## ZEAMMB73_Zm00001d025381, Histone H3.2, Zea mays

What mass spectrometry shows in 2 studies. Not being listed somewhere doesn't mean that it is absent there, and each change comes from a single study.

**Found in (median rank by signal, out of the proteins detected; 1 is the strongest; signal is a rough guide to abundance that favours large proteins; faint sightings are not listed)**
- root  no. 2200 of 5200 (1 study)

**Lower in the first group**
- callus induced from immature embryo (one month) vs immature embryo — callus induced in culture from immature zygotic embryos of maize Tuxpeño VS-535 vs immature zygotic embryos of maize Tuxpeño VS-535 — 3.8-fold (n=3)
- callus induced from mature embryo (one month) vs mature embryo — callus induced in culture from mature zygotic embryos of maize Tuxpeño VS-535 vs mature zygotic embryos of maize Tuxpeño VS-535 — 2-fold (n=3)
- live vs autoclaved Andropogon inoculum, both under ambient moisture — roots of greenhouse-grown maize plants inoculated with Andropogon virginicus soil rhizobiota — 48-fold (n=3)